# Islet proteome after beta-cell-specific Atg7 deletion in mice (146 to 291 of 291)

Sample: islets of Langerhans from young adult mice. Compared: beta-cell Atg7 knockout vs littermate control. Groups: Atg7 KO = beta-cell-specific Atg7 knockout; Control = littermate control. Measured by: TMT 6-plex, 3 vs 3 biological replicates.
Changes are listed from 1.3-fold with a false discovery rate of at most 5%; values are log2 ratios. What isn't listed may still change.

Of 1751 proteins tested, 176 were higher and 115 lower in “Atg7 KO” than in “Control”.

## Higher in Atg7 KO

| Gene | Accession | Protein name | Log2 fold change | Replicates agreeing |
| --- | --- | --- | --- | --- |
| Rcn2 | Q8BP92 | Reticulocalbin-2 | +0.7 | 3/3 |
| Tm9sf4 | Q8BH24 | Transmembrane 9 superfamily member 4 | +0.7 | 3/3 |
| Tmed4 | Q8R1V4 | Transmembrane emp24 domain-containing protein 4 | +0.7 | 3/3 |
| Hid1 | Q8R1F6 | Protein HID1 | +0.7 | 3/3 |
| Calu | G3UY49 | Calumenin | +0.7 | 3/3 |
| Gnpda2 | Q9CRC9 | Glucosamine-6-phosphate deaminase 2 | +0.7 | 3/3 |
| Wfs1 | Q3UN10 | Wolframin | +0.7 | 3/3 |
| Ero1a | Q8R180 | ERO1-like protein alpha | +0.7 | 3/3 |
| Cnpy3 | Q9DAU1 | Protein canopy homolog 3 | +0.7 | 3/3 |
| Mpdu1 | Q9R0Q9 | Mannose-P-dolichol utilization defect 1 protein | +0.7 | 3/3 |
| Ero1b | Q8R2E9 | ERO1-like protein beta | +0.7 | 3/3 |
| Sec11a | D3YWT0 | Signal peptidase complex catalytic subunit SEC11 | +0.7 | 3/3 |
| Ppib | P24369 | Peptidyl-prolyl cis-trans isomerase B | +0.7 | 3/3 |
| Arl8a | Q8VEH3 | ADP-ribosylation factor-like protein 8A | +0.7 | 3/3 |
| Atl3 | Q91YH5 | Atlastin-3 | +0.7 | 3/3 |
| Ugt2b34 | Q8K154 | UDP-glucuronosyltransferase | +0.7 | 3/3 |
| Trip11 | H3BJG4 | Protein Trip11 | +0.7 | 3/3 |
| Canx | P35564 | Calnexin | +0.7 | 3/3 |
| Zmpste24 | Q80W54 | CAAX prenyl protease 1 homolog | +0.7 | 3/3 |
| Lrpap1 | P55302 | Alpha-2-macroglobulin receptor-associated protein | +0.6 | 3/3 |
| Gabarap | B1AR50 | Gamma-aminobutyric acid receptor-associated protein | +0.6 | 3/3 |
| Galnt2 | Q6PB93 | Polypeptide N-acetylgalactosaminyltransferase 2 | +0.6 | 3/3 |
| Alg2 | Q9DBE8 | Alpha-1,3/1,6-mannosyltransferase ALG2 | +0.6 | 3/3 |
| Arf4 | P61750 | ADP-ribosylation factor 4 | +0.6 | 3/3 |
| Lpcat3 | Q91V01 | Lysophospholipid acyltransferase 5 | +0.6 | 3/3 |
| Arf5 | P84084 | ADP-ribosylation factor 5 | +0.6 | 3/3 |
| Golph3 | Q9CRA5 | Golgi phosphoprotein 3 | +0.6 | 3/3 |
| Aldh3a2 | B1AV77 | Aldehyde dehydrogenase | +0.6 | 3/3 |
| Glt8d1 | Q6NSU3 | Glycosyltransferase 8 domain-containing protein 1 | +0.6 | 3/3 |
| Golim4 | D3YVW2 | Golgi integral membrane protein 4 | +0.6 | 3/3 |
| Gstm1 | P10649 | Glutathione S-transferase Mu 1 | +0.6 | 3/3 |
| Tmed3 | Q78IS1 | Transmembrane emp24 domain-containing protein 3 | +0.6 | 3/3 |
| Cln6 | Q3U466 | Protein Cln6 | +0.6 | 3/3 |
| Cog7 | Q3UM29 | Conserved oligomeric Golgi complex subunit 7 | +0.6 | 3/3 |
| Txndc12 | Q9CQU0 | Thioredoxin domain-containing protein 12 | +0.6 | 3/3 |
| Tmed9 | Q99KF1 | Transmembrane emp24 domain-containing protein 9 | +0.6 | 3/3 |
| Gosr1 | O88630 | Golgi SNAP receptor complex member 1 | +0.6 | 3/3 |
| Tmed7 | D3YZZ5 | Protein Tmed7 | +0.6 | 3/3 |
| Gmppb | Q8BTZ7 | Mannose-1-phosphate guanylyltransferase catalytic subunit beta | +0.6 | 3/3 |
| Tecr | Q9CY27 | Very-long-chain enoyl-CoA reductase | +0.5 | 3/3 |
| Gmppa | Q922H4 | Mannose-1-phosphate guanylyltransferase regulatory subunit alpha | +0.5 | 3/3 |
| Tmed10 | Q9D1D4 | Transmembrane emp24 domain-containing protein 10 | +0.5 | 3/3 |
| Golga5 | Q9QYE6 | Golgin subfamily A member 5 | +0.5 | 3/3 |
| Lrrc8d | Q8BGR2 | Volume-regulated anion channel subunit LRRC8D | +0.5 | 3/3 |
| Alg5 | Q9DB25 | Dolichyl-phosphate beta-glucosyltransferase | +0.5 | 3/3 |
| Vapb | Q9QY76 | Vesicle-associated membrane protein-associated protein B | +0.5 | 3/3 |
| Spcs1 | A0A0R4J2A1 | Signal peptidase complex subunit 1 | +0.5 | 3/3 |
| Rab21 | P35282 | Ras-related protein Rab-21 | +0.5 | 3/3 |
| Apmap | Q9D7N9 | Adipocyte plasma membrane-associated protein | +0.5 | 3/3 |
| Gpx1 | P11352 | Glutathione peroxidase 1 | +0.5 | 3/3 |
| Hpcal1 | P62748 | Hippocalcin-like protein 1 | +0.5 | 3/3 |
| Akr1c14 | Q91WT7 | 3-alpha-hydroxysteroid dehydrogenase type 1 | +0.5 | 3/3 |
| Erp44 | Q9D1Q6 | Endoplasmic reticulum resident protein 44 | +0.5 | 3/3 |
| Ca8 | P28651 | Carbonic anhydrase-related protein | +0.5 | 3/3 |
| Qsox2 | Q3TMX7 | Sulfhydryl oxidase 2 | +0.5 | 3/3 |
| Spcs2 | Q9CYN2 | Signal peptidase complex subunit 2 | +0.5 | 3/3 |
| Tmed2 | F6V6T4 | Transmembrane emp24 domain-containing protein 2 | +0.5 | 3/3 |
| Strap | Q9Z1Z2 | Serine-threonine kinase receptor-associated protein | +0.5 | 3/3 |
| Gmds | Q8K0C9 | GDP-mannose 4,6 dehydratase | +0.5 | 3/3 |
| Pcyox1 | Q9CQF9 | Prenylcysteine oxidase 1 | +0.5 | 3/3 |
| Atp2a2 | O55143 | Sarcoplasmic/endoplasmic reticulum calcium ATPase 2 | +0.5 | 3/3 |
| Pfkm | P47857 | ATP-dependent 6-phosphofructokinase, muscle type | +0.5 | 3/3 |
| Ckap4 | Q8BMK4 | Cytoskeleton-associated protein 4 | +0.5 | 3/3 |
| Cog4 | Q8R1U1 | Conserved oligomeric Golgi complex subunit 4 | +0.5 | 3/3 |
| Sgpl1 | Q8R0X7 | Sphingosine-1-phosphate lyase 1 | +0.5 | 3/3 |
| Syap1 | Q9D5V6 | Synapse-associated protein 1 | +0.5 | 3/3 |
| Pfn2 | Q9JJV2 | Profilin-2 | +0.5 | 3/3 |
| Man1a1 | P45700 | Mannosyl-oligosaccharide 1,2-alpha-mannosidase IA | +0.5 | 3/3 |
| Rtn4 | Q99P72 | Reticulon-4 | +0.5 | 3/3 |
| Selenot | P62342 | Thioredoxin reductase-like selenoprotein T | +0.5 | 3/3 |
| Scyl1 | Q9EQC5 | N-terminal kinase-like protein | +0.5 | 3/3 |
| Pnpo | Q91XF0 | Pyridoxine-5'-phosphate oxidase | +0.5 | 3/3 |
| Mlec | Q6ZQI3 | Malectin | +0.5 | 3/3 |
| Fabp3 | P11404 | Fatty acid-binding protein, heart | +0.4 | 3/3 |
| Stx7 | Q8BH40 | Syntaxin 7 | +0.4 | 3/3 |
| C1galt1 | Q9JJ06 | Glycoprotein-N-acetylgalactosamine 3-beta-galactosyltransferase 1 | +0.4 | 3/3 |
| Nsf | P46460 | Vesicle-fusing ATPase | +0.4 | 3/3 |
| Ergic1 | Q9DC16 | Endoplasmic reticulum-Golgi intermediate compartment protein 1 | +0.4 | 3/3 |
| Nras | P08556 | GTPase NRas | +0.4 | 3/3 |
| Adh1 | P00329 | Alcohol dehydrogenase 1 | +0.4 | 3/3 |
| Rab1b | Q9D1G1 | Ras-related protein Rab-1B | +0.4 | 3/3 |
| G6pdx | Q00612 | Glucose-6-phosphate 1-dehydrogenase X | +0.4 | 3/3 |
| Rab22a | A2ARZ7 | RAB22A, member RAS oncogene family, isoform CRA_c | +0.4 | 3/3 |
| Pnp | Q543K9 | Purine nucleoside phosphorylase | +0.4 | 3/3 |
| Dnpep | Q3TVK3 | Aspartyl aminopeptidase | +0.4 | 3/3 |
| Golm2 | Q6P2L7 | Protein GOLM2 | +0.4 | 3/3 |
| Prdx2 | Q61171 | Peroxiredoxin-2 | +0.4 | 3/3 |
| Vamp7 | P70280 | Vesicle-associated membrane protein 7 | +0.4 | 3/3 |
| Acbd3 | Q8BMP6 | Golgi resident protein GCP60 | +0.4 | 3/3 |
| Ppm1l | Q8BHN0 | Protein phosphatase 1L | +0.4 | 3/3 |
| Arpc1a | Q9R0Q6 | Actin-related protein 2/3 complex subunit 1A | +0.4 | 3/3 |
| Gstp1 | P19157 | Glutathione S-transferase P 1 | +0.4 | 3/3 |
| Gorasp2 | Q99JX3 | Golgi reassembly-stacking protein 2 | +0.4 | 3/3 |
| Acaa1a | Q921H8 | 3-ketoacyl-CoA thiolase A, peroxisomal | +0.4 | 3/3 |
| Uba5 | Q8VE47 | Ubiquitin-like modifier-activating enzyme 5 | +0.4 | 3/3 |
| Impa1 | Q924B0 | Inositol (Myo)-1(Or 4)-monophosphatase 1 | +0.4 | 3/3 |
| Nme1 | P15532 | Nucleoside diphosphate kinase A | +0.4 | 3/3 |
| Gnpda1 | O88958 | Glucosamine-6-phosphate deaminase 1 | +0.4 | 3/3 |
| Arpc3 | Q9JM76 | Actin-related protein 2/3 complex subunit 3 | +0.4 | 3/3 |
| Nucb1 | A0A1C7CYU3 | Nucleobindin 1, isoform CRA_b | +0.4 | 3/3 |
| Tmx3 | Q8BXZ1 | Protein disulfide-isomerase TMX3 | +0.4 | 3/3 |
| Arhgap1 | Q5FWK3 | Rho GTPase-activating protein 1 | +0.4 | 3/3 |
| Ptrh2 | Q8R2Y8 | Peptidyl-tRNA hydrolase 2, mitochondrial | +0.4 | 3/3 |

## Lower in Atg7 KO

| Symbol | Accession | Description | Log2 fold change | Replicates agreeing |
| --- | --- | --- | --- | --- |
| Gnas | P63094 | Guanine nucleotide-binding protein G(s) subunit alpha isoforms short | -0.4 | 3/3 |
| Rbm14 | Q8C2Q3 | RNA-binding protein 14 | -0.4 | 3/3 |
| Snrpd2 | P62317 | Small nuclear ribonucleoprotein Sm D2 | -0.4 | 3/3 |
| H1-2 | P15864 | Histone H1.2 | -0.4 | 3/3 |
| Lpl | P11152 | Lipoprotein lipase | -0.4 | 3/3 |
| Luc7l2 | E9Q715 | Putative RNA-binding protein Luc7-like 2 | -0.4 | 3/3 |
| Dnajb9 | Q9QYI6 | DnaJ homolog subfamily B member 9 | -0.4 | 3/3 |
| Xrcc6 | A0A0R4J187 | X-ray repair cross-complementing protein 6 | -0.4 | 3/3 |
| Pabpc1 | P29341 | Polyadenylate-binding protein 1 | -0.4 | 3/3 |
| Scg5 | P12961 | Neuroendocrine protein 7B2 | -0.4 | 3/3 |
| Rrbp1 | A2AVJ7 | Ribosome-binding protein 1 | -0.4 | 3/3 |
| Taldo1 | Q93092 | Transaldolase | -0.4 | 3/3 |
| Ppp1r1a | Q9ERT9 | Protein phosphatase 1 regulatory subunit 1A | -0.4 | 3/3 |
| Nop56 | Q9D6Z1 | Nucleolar protein 56 | -0.4 | 3/3 |
| Cdh1 | A0A0R4IZW5 | Cadherin 1, isoform CRA_b | -0.4 | 3/3 |
| Qsox1 | Q8BND5 | Sulfhydryl oxidase 1 | -0.4 | 3/3 |
| Cenpv | Q9CXS4 | Centromere protein V | -0.4 | 3/3 |
| Hnrnph1 | Q8C2Q7 | Heterogeneous nuclear ribonucleoprotein H | -0.4 | 3/3 |
| Dpy30 | Q99LT0 | Protein dpy-30 homolog | -0.4 | 3/3 |
| Ilf2 | Q9CXY6 | Interleukin enhancer-binding factor 2 | -0.4 | 3/3 |
| Cst3 | P21460 | Cystatin-C | -0.4 | 3/3 |
| Snrpb | A0A0G2JGN4 | Small nuclear ribonucleoprotein-associated protein B | -0.4 | 3/3 |
| H3c2 | P84228 | Histone H3.2 | -0.4 | 3/3 |
| H1-3 | P43277 | Histone H1.3 | -0.4 | 3/3 |
| Krt18 | P05784 | Keratin, type I cytoskeletal 18 | -0.4 | 3/3 |
| Hnrnph3 | D3Z3N4 | MCG11326, isoform CRA_a | -0.4 | 3/3 |
| Pspc1 | Q8R326 | Paraspeckle component 1 | -0.4 | 3/3 |
| H4c1 | P62806 | Histone H4 | -0.4 | 3/3 |
| Ptprn2 | P80560 | Receptor-type tyrosine-protein phosphatase N2 | -0.4 | 3/3 |
| Srsf3 | P84104 | Serine/arginine-rich splicing factor 3 | -0.4 | 3/3 |
| Nono | Q99K48 | Non-POU domain-containing octamer-binding protein | -0.4 | 3/3 |
| Hnrnpc | Q9Z204 | Heterogeneous nuclear ribonucleoproteins C1/C2 | -0.4 | 3/3 |
| Slc7a14 | Q8BXR1 | Solute carrier family 7 member 14 | -0.4 | 3/3 |
| Ptbp1 | P17225 | Polypyrimidine tract-binding protein 1 | -0.4 | 3/3 |
| Btf3 | Q64152 | Transcription factor BTF3 | -0.4 | 3/3 |
| Sf3b2 | Q3UJB0 | Splicing factor 3B subunit 2 | -0.4 | 3/3 |
| Khdrbs1 | Q60749 | KH domain-containing, RNA-binding, signal transduction-associated protein 1 | -0.4 | 3/3 |
| Api5 | O35841 | Apoptosis inhibitor 5 | -0.4 | 3/3 |
| Fubp1 | A0A0G2JFY5 | Far upstream element-binding protein 1 | -0.4 | 3/3 |
| Lmnb2 | A0A0R4J0Q5 | Lamin-B2 | -0.4 | 3/3 |
| Trim28 | Q62318 | Transcription intermediary factor 1-beta | -0.4 | 3/3 |
| Rps4x | P62702 | Small ribosomal subunit protein eS4 | -0.4 | 3/3 |
| Rpl34 | Q9D1R9 | Large ribosomal subunit protein eL34 | -0.4 | 3/3 |